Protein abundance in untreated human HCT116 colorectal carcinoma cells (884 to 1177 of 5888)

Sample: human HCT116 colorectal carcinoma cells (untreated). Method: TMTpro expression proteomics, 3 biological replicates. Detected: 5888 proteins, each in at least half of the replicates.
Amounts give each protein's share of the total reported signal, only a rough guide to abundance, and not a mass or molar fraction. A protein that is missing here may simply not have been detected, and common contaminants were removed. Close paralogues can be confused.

Symbol	Name	Amount (ppm)
PDCD6IP	Programmed cell death 6-interacting protein	290
ROCK2	Rho-associated protein kinase 2	290
COPS6	COP9 signalosome complex subunit 6	280
CRYZ	Quinone oxidoreductase	280
CIAPIN1	Anamorsin	280
KPNA4	Importin subunit alpha-3	280
EIF3M	Eukaryotic translation initiation factor 3 subunit M	280
OXCT1	Succinyl-CoA:3-ketoacid coenzyme A transferase 1, mitochondrial	280
RHEB	GTP-binding protein Rheb	280
PUS7	Pseudouridylate synthase 7 homolog	280
UBQLN1	Ubiquilin-1	280
PITPNA	Phosphatidylinositol transfer protein alpha isoform	280
PSMG2	Proteasome assembly chaperone 2	280
PCYT2	Ethanolamine-phosphate cytidylyltransferase	280
LYAR	Cell growth-regulating nucleolar protein	280
CRYZL1	Quinone oxidoreductase-like protein 1	280
MAD2L1	Mitotic spindle assembly checkpoint protein MAD2A	280
ECHDC1	Ethylmalonyl-CoA decarboxylase	280
ARPC5L	Actin-related protein 2/3 complex subunit 5-like protein	280
CFDP1	Craniofacial development protein 1	280
ALYREF	THO complex subunit 4	280
RGS10	Regulator of G-protein signaling 10	280
ASL	Argininosuccinate lyase	280
NAPRT	Nicotinate phosphoribosyltransferase	280
U2AF2	Splicing factor U2AF 65 kDa subunit	280
DDX3X	ATP-dependent RNA helicase DDX3X	280
AAMP	Angio-associated migratory cell protein	270
RHOA	Transforming protein RhoA	270
LARS1	Leucine--tRNA ligase, cytoplasmic	270
GLUL	Glutamine synthetase	270
PDCL3	Phosducin-like protein 3	270
RPS28	Small ribosomal subunit protein eS28	270
BCCIP	BRCA2 and CDKN1A-interacting protein	270
UBE2L3	Ubiquitin-conjugating enzyme E2 L3	270
NAA25	N-alpha-acetyltransferase 25, NatB auxiliary subunit	270
LMNB2	Lamin-B2	270
PTGES2	Prostaglandin E synthase 2	270
TBL1XR1	F-box-like/WD repeat-containing protein TBL1XR1	270
OGDH	2-oxoglutarate dehydrogenase complex component E1	270
DUT	Deoxyuridine 5'-triphosphate nucleotidohydrolase, mitochondrial	270
GAA	Lysosomal alpha-glucosidase	270
SF3A3	Splicing factor 3A subunit 3	270
PPP1R2	Protein phosphatase inhibitor 2	270
EHD4	EH domain-containing protein 4	270
TTC1	Tetratricopeptide repeat protein 1	270
HDAC1	Histone deacetylase 1	270
DDT	D-dopachrome decarboxylase	270
DHPS	Deoxyhypusine synthase	270
KHDRBS1	KH domain-containing, RNA-binding, signal transduction-associated protein 1	270
ABCF1	ATP-binding cassette sub-family F member 1	270
CLTB	Clathrin light chain B	270
PCBP2	Poly(rC)-binding protein 2	270
DDX6	Probable ATP-dependent RNA helicase DDX6	270
PDCD5	Programmed cell death protein 5	270
SDHA	Succinate dehydrogenase [ubiquinone] flavoprotein subunit, mitochondrial	270
ACOT9	Acyl-coenzyme A thioesterase 9, mitochondrial	270
EIF2A	Eukaryotic translation initiation factor 2A	270
MYDGF	Myeloid-derived growth factor	260
FAF1	FAS-associated factor 1	260
PARP1	Poly [ADP-ribose] polymerase 1	260
AK3	GTP:AMP phosphotransferase AK3, mitochondrial	260
HDLBP	Vigilin	260
EXOSC9	Exosome complex component RRP45	260
LSM2	U6 snRNA-associated Sm-like protein LSm2	260
FKBP1A	Peptidyl-prolyl cis-trans isomerase FKBP1A	260
DCTPP1	dCTP pyrophosphatase 1	260
ELOC	Elongin-C	260
RAB14	Ras-related protein Rab-14	260
PABPC4	Polyadenylate-binding protein 4	260
HMGCS1	Hydroxymethylglutaryl-CoA synthase, cytoplasmic	260
FDPS	Farnesyl pyrophosphate synthase	260
CHAF1B	Chromatin assembly factor 1 subunit B	260
SNRPE	Small nuclear ribonucleoprotein E	260
DDAH1	N(G),N(G)-dimethylarginine dimethylaminohydrolase 1	260
LIMS1	LIM and senescent cell antigen-like-containing domain protein 1	260
TXNL1	Thioredoxin-like protein 1	260
PSMD9	26S proteasome non-ATPase regulatory subunit 9	260
HNRNPL	Heterogeneous nuclear ribonucleoprotein L	260
PDP1	[Pyruvate dehydrogenase [acetyl-transferring]]-phosphatase 1, mitochondrial	260
CHMP5	Charged multivesicular body protein 5	260
ANXA7	Annexin A7	260
PGM3	Phosphoacetylglucosamine mutase	260
DDX21	Nucleolar RNA helicase 2	260
RABGGTA	Geranylgeranyl transferase type-2 subunit alpha	260
PSMD7	26S proteasome non-ATPase regulatory subunit 7	260
DNAJC7	DnaJ homolog subfamily C member 7	260
MESD	LRP chaperone MESD	260
DCK	Deoxycytidine kinase	260
PSMB3	Proteasome subunit beta type-3	250
RNF114	E3 ubiquitin-protein ligase RNF114	250
RPL22	Large ribosomal subunit protein eL22	250
FN3KRP	Ketosamine-3-kinase	250
PTMS	Parathymosin	250
RPS23	Small ribosomal subunit protein uS12	250
SND1	Staphylococcal nuclease domain-containing protein 1	250
LUC7L3	Luc7-like protein 3	250
CSTF2	Cleavage stimulation factor subunit 2	250
NAXE	NAD(P)H-hydrate epimerase	250
GATD3B	Glutamine amidotransferase-like class 1 domain-containing protein 3B, mitochondrial	250
HMGN1	Non-histone chromosomal protein HMG-14	250
RBMX	RNA-binding motif protein, X chromosome	250
WDR5	WD repeat-containing protein 5	250
SWAP70	Switch-associated protein 70	250
MYOF	Myoferlin	250
TP53BP1	TP53-binding protein 1	250
ACO2	Aconitate hydratase, mitochondrial	250
TUBB2A	Tubulin beta-2A chain	250
SRP14	Signal recognition particle 14 kDa protein	250
SEC23IP	SEC23-interacting protein	250
LSM1	U6 snRNA-associated Sm-like protein LSm1	250
H2AC20	Histone H2A type 2-C	250
ITPRID2	Protein ITPRID2	250
DBR1	Lariat debranching enzyme	250
EIF2B1	Translation initiation factor eIF2B subunit alpha	250
AP2M1	AP-2 complex subunit mu	250
UROD	Uroporphyrinogen decarboxylase	250
EIF3K	Eukaryotic translation initiation factor 3 subunit K	250
EDC4	Enhancer of mRNA-decapping protein 4	250
EIF3J	Eukaryotic translation initiation factor 3 subunit J	240
DDX17	Probable ATP-dependent RNA helicase DDX17	240
ZNF330	Zinc finger protein 330	240
PFDN5	Prefoldin subunit 5	240
PALLD	Palladin	240
PHB2	Prohibitin-2	240
NIBAN2	Protein Niban 2	240
YTHDF2	YTH domain-containing family protein 2	240
AKR7A2	Aflatoxin B1 aldehyde reductase member 2	240
PDXK	Pyridoxal kinase	240
DECR1	2,4-dienoyl-CoA reductase [(3E)-enoyl-CoA-producing], mitochondrial	240
TRIM72	Tripartite motif-containing protein 72	240
NUP37	Nucleoporin Nup37	240
DIAPH1	Protein diaphanous homolog 1	240
WDR43	WD repeat-containing protein 43	240
RAB10	Ras-related protein Rab-10	240
NCBP1	Nuclear cap-binding protein subunit 1	240
PYCR1	Pyrroline-5-carboxylate reductase 1, mitochondrial	240
LSM4	U6 snRNA-associated Sm-like protein LSm4	240
ISOC1	Isochorismatase domain-containing protein 1	240
AP2A1	AP-2 complex subunit alpha-1	240
BABAM1	BRISC and BRCA1-A complex member 1	240
DYNC1I2	Cytoplasmic dynein 1 intermediate chain 2	240
EXOSC6	Exosome complex component MTR3	240
PAFAH1B3	Platelet-activating factor acetylhydrolase IB subunit alpha1	240
YBX3	Y-box-binding protein 3	240
SKIC8	Superkiller complex protein 8	240
DIP2B	Disco-interacting protein 2 homolog B	240
RPS15	Small ribosomal subunit protein uS19	240
ITGB1	Integrin beta-1	240
SNRPD1	Small nuclear ribonucleoprotein Sm D1	240
FAT1	Protocadherin Fat 1	240
S100A11	Protein S100-A11	230
MAGOHB	Protein mago nashi homolog 2	230
PSPH	Phosphoserine phosphatase	230
SART3	Spliceosome associated factor 3, U4/U6 recycling protein	230
TUBB6	Tubulin beta-6 chain	230
PITRM1	Presequence protease, mitochondrial	230
SUMO2	Small ubiquitin-related modifier 2	230
NT5C	5'(3')-deoxyribonucleotidase, cytosolic type	230
NUCB1	Nucleobindin-1	230
IDH3B	Isocitrate dehydrogenase [NAD] subunit beta, mitochondrial	230
SNCG	Gamma-synuclein	230
RCN2	Reticulocalbin-2	230
MTDH	Protein LYRIC	230
TRMT6	tRNA (adenine(58)-N(1))-methyltransferase non-catalytic subunit TRM6	230
CSNK2B	Casein kinase II subunit beta	230
CAPZA2	F-actin-capping protein subunit alpha-2	230
PPP4C	Serine/threonine-protein phosphatase 4 catalytic subunit	230
PPP1R7	Protein phosphatase 1 regulatory subunit 7	230
EIF1	Eukaryotic translation initiation factor 1	230
KPNA2	Importin subunit alpha-1	230
TPD52	Tumor protein D52	230
CRKL	Crk-like protein	230
CIRBP	Cold-inducible RNA-binding protein	230
RBM3	RNA-binding protein 3	230
PALM2AKAP2	PALM2-AKAP2 fusion protein	230
CHMP2B	Charged multivesicular body protein 2b	230
VPS4B	Vacuolar protein sorting-associated protein 4B	230
PPIE	Peptidyl-prolyl cis-trans isomerase E	230
H1-0	Histone H1.0	230
NDUFV2	NADH dehydrogenase [ubiquinone] flavoprotein 2, mitochondrial	230
DCTN4	Dynactin subunit 4	230
IPO11	Importin-11	230
MACF1	Microtubule-actin cross-linking factor 1, isoforms 1/2/3/4/5	220
TNPO3	Transportin-3	220
HMGN2	Non-histone chromosomal protein HMG-17	220
DCPS	m7GpppX diphosphatase	220
DIABLO	Diablo IAP-binding mitochondrial protein	220
PLOD1	Procollagen-lysine,2-oxoglutarate 5-dioxygenase 1	220
RBM22	Pre-mRNA-splicing factor RBM22	220
PLRG1	Pleiotropic regulator 1	220
CHMP2A	Charged multivesicular body protein 2a	220
DDX19A	ATP-dependent RNA helicase DDX19A	220
CLPP	ATP-dependent Clp protease proteolytic subunit, mitochondrial	220
GCSH	Glycine cleavage system H protein, mitochondrial	220
CDK1	Cyclin-dependent kinase 1	220
LYPLA2	Acyl-protein thioesterase 2	220
DNAJB1	DnaJ homolog subfamily B member 1	220
UNC45A	Protein unc-45 homolog A	220
HADHA	Trifunctional enzyme subunit alpha, mitochondrial	220
UFC1	Ubiquitin-fold modifier-conjugating enzyme 1	220
POLR2H	DNA-directed RNA polymerases I, II, and III subunit RPABC3	220
RPS26	Small ribosomal subunit protein eS26	220
UBE2S	Ubiquitin-conjugating enzyme E2 S	220
ARF5	ADP-ribosylation factor 5	220
CMBL	Carboxymethylenebutenolidase homolog	220
ZNRD2	Protein ZNRD2	220
TXLNG	Gamma-taxilin	220
VAPA	Vesicle-associated membrane protein-associated protein A	220
PTER	N-acetyltaurine hydrolase	220
GABARAPL2	Gamma-aminobutyric acid receptor-associated protein-like 2	220
HSPBP1	Hsp70-binding protein 1	220
PFDN6	Prefoldin subunit 6	220
EMG1	Ribosomal RNA small subunit methyltransferase NEP1	220
SEPHS1	Selenide, water dikinase 1	220
NUP85	Nuclear pore complex protein Nup85	220
DLAT	Dihydrolipoyllysine-residue acetyltransferase component of pyruvate dehydrogenase complex, mitochondrial	220
IMMT	MICOS complex subunit MIC60	220
SNX6	Sorting nexin-6	220
NLE1	Notchless protein homolog 1	220
ERH	Enhancer of rudimentary homolog	220
LARP1	La-related protein 1	220
CTBP1	C-terminal-binding protein 1	220
SNX5	Sorting nexin-5	220
CORO1B	Coronin-1B	220
PMPCA	Mitochondrial-processing peptidase subunit alpha	220
TRMT112	Multifunctional methyltransferase subunit TRM112-like protein	210
DNM2	Dynamin-2	210
USP15	Ubiquitin carboxyl-terminal hydrolase 15	210
LSM7	U6 snRNA-associated Sm-like protein LSm7	210
MCMBP	Mini-chromosome maintenance complex-binding protein	210
ANP32E	Acidic leucine-rich nuclear phosphoprotein 32 family member E	210
NUCKS1	Nuclear ubiquitous casein and cyclin-dependent kinase substrate 1	210
NT5DC3	5'-nucleotidase domain-containing protein 3	210
RBM25	RNA-binding protein 25	210
TRIP10	Cdc42-interacting protein 4	210
PTK2	Focal adhesion kinase 1	210
OGFOD1	Prolyl 3-hydroxylase OGFOD1	210
DR1	Protein Dr1	210
DENR	Density-regulated protein	210
EIF3D	Eukaryotic translation initiation factor 3 subunit D	210
DNAJC3	DnaJ homolog subfamily C member 3	210
DYNLL1	Dynein light chain 1, cytoplasmic	210
CUL5	Cullin-5	210
PGLS	6-phosphogluconolactonase	210
ECPAS	Proteasome adapter and scaffold protein ECM29	210
PAWR	PRKC apoptosis WT1 regulator protein	210
TIMM44	Mitochondrial import inner membrane translocase subunit TIM44	210
SNRPG	Small nuclear ribonucleoprotein G	210
DPP9	Dipeptidyl peptidase 9	210
DYNC1LI1	Cytoplasmic dynein 1 light intermediate chain 1	210
HNRNPR	Heterogeneous nuclear ribonucleoprotein R	210
MTA2	Metastasis-associated protein MTA2	210
PPIH	Peptidyl-prolyl cis-trans isomerase H	210
DPP7	Dipeptidyl peptidase 2	210
UAP1	UDP-N-acetylhexosamine pyrophosphorylase	210
EIF3E	Eukaryotic translation initiation factor 3 subunit E	210
ACTL6A	Actin-like protein 6A	210
SNRPF	Small nuclear ribonucleoprotein F	210
BTF3L4	Transcription factor BTF3 homolog 4	210
GRHPR	Glyoxylate reductase/hydroxypyruvate reductase	210
PFN2	Profilin-2	200
SLC3A2	Amino acid transporter heavy chain SLC3A2	200
CNN2	Calponin-2	200
NAE1	NEDD8-activating enzyme E1 regulatory subunit	200
DPH5	Diphthine methyl ester synthase	200
CBX1	Chromobox protein homolog 1	200
UQCRH	Cytochrome b-c1 complex subunit 6, mitochondrial	200
SUPT5H	Transcription elongation factor SPT5	200
SNRPB2	U2 small nuclear ribonucleoprotein B''	200
RARS1	Arginine--tRNA ligase, cytoplasmic	200
OSBP	Oxysterol-binding protein 1	200
PRPF4	U4/U6 small nuclear ribonucleoprotein Prp4	200
NRDC	Nardilysin	200
ZFAND5	AN1-type zinc finger protein 5	200
TKFC	Triokinase/FMN cyclase	200
CASP6	Caspase-6	200
CSTF3	Cleavage stimulation factor subunit 3	200
SUMF2	Inactive C-alpha-formylglycine-generating enzyme 2	200
HAT1	Histone acetyltransferase type B catalytic subunit	200
NIPSNAP1	Protein NipSnap homolog 1	200
DRAP1	Dr1-associated corepressor	200
XPO7	Exportin-7	200
CAPG	Macrophage-capping protein	200
HAGH	Hydroxyacylglutathione hydrolase, mitochondrial	200
DLGAP4	Disks large-associated protein 4	200
MVP	Major vault protein	200
TMPO	Lamina-associated polypeptide 2, isoform alpha	200
HMGCL	Hydroxymethylglutaryl-CoA lyase, mitochondrial	200
PPP1R8	Nuclear inhibitor of protein phosphatase 1	200
ITPA	Inosine triphosphate pyrophosphatase	200
UBE3A	Ubiquitin-protein ligase E3A	200
POP1	Ribonucleases P/MRP protein subunit POP1	200
RAB1B	Ras-related protein Rab-1B	200
DTD1	D-aminoacyl-tRNA deacylase 1	200